Effect of TNFα plus IL-1β on attached human MDA-MB-453 breast cancer cell metabolites at 24 h (negative-mode LC-MS)

TNFα and IL-1β are inflammatory cytokines that activate NF-κB signalling, which can raise expression of tryptophan-degrading enzymes such as TDO2 and IDO1. Attached MDA-MB-453 breast cancer cells grown with 13C-labelled tryptophan were given both cytokines at 10 ng/ml or a vehicle for 24 hours. Cell extracts were measured by negative-mode reversed-phase LC-MS.

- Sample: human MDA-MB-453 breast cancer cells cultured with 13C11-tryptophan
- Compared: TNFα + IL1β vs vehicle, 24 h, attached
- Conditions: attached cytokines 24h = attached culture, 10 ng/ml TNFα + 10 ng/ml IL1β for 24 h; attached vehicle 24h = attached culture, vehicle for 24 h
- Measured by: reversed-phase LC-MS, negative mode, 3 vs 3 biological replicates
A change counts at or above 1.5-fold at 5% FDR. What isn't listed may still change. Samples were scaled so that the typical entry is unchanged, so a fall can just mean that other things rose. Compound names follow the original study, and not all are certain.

Of 51 compounds compared, 1 was higher and none lower in “attached cytokines 24h” than in “attached vehicle 24h”.

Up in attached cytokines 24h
- 3-Methyldioxyindole [6.7-fold]

One molecule that shifted is an oxidized indole annotated as 3-methyldioxyindole, which KEGG places in tryptophan metabolism; its identity rests on mass matching and should be treated as putative. The same shift is seen in cytokine-treated cells at 48 hours, arguing that it is a real response to the cytokines.